Arabidopsis thaliana MSRB3 Peptide methionine sulfoxide reductase B3

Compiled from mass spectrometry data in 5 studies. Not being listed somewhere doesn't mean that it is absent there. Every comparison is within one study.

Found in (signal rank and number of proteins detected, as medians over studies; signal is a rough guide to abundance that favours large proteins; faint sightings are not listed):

whole plant  #2100 of 7700 (2 studies, 1700 to 2400)
seedling  #3000 of 5600 (2 studies, 2200 to 3800)

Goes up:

96 h white light vs 0 h (etiolated) — whole seedlings of Arabidopsis thaliana Col-0 grown 3 days in the dark — 1.6× (n=3)
var1-1 mutant vs wild type, under cold stress at 12 °C — whole Arabidopsis thaliana plants — 2.4× (n=3)
carbon starvation vs control with carbon — Arabidopsis thaliana Col-0 plants — 1.8× (n=4)
nitrogen starvation vs control with nitrogen, in atg5 knockout — Arabidopsis thaliana plants — 5.3× (n=4)
carbon starvation vs control with carbon, in atg8 nine-gene mutant — Arabidopsis thaliana plants — 1.8× (n=4)